Title: Rhodotorula toruloides RHTO_04043 – Histone H3 [M7WNY6]

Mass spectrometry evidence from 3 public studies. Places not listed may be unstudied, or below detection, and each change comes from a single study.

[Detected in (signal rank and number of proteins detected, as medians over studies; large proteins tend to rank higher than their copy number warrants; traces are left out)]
- cultured cells  rank 1000 of 2800 (3 studies, 280 to 1600)

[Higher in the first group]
- 120 h stationary phase vs 48 h exponential phase [Rhodotorula toruloides cells grown on xylose in batch bioreactors]: 2.7x (n=3)
- 168 h late stationary phase vs 48 h exponential phase [Rhodotorula toruloides cells grown on xylose in batch bioreactors]: 3x (n=3)

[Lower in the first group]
- adapted strain with 20 mmol/L H2O2 (171 h) vs parental strain without H2O2 (168 h), both in late stationary phase [Rhodotorula toruloides cells grown on xylose in batch bioreactors]: 1.6x (n=3)